== LPE O-18:3 ==

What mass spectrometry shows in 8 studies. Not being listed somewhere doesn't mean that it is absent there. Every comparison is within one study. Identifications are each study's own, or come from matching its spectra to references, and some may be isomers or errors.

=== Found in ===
  head (Drosophila melanogaster): 1 study
  whole body (Haemonchus contortus): 1 study
  brown adipose tissue (Mus musculus): 1 study
  ear skin (Mus musculus): 1 study
  kidney (Mus musculus): 1 study
  small intestine (Mus musculus): 1 study
  epididymal adipose tissue (Mus musculus): 1 study
  cerebral cortex (Mus musculus): 1 study
  liver (Mus musculus): 1 study
  skeletal muscle (Mus musculus): 1 study
  gastroesophageal junction (Mus musculus): 1 study
  lung (Mus musculus): 1 study
  optic tectum (Xenopus laevis): 1 study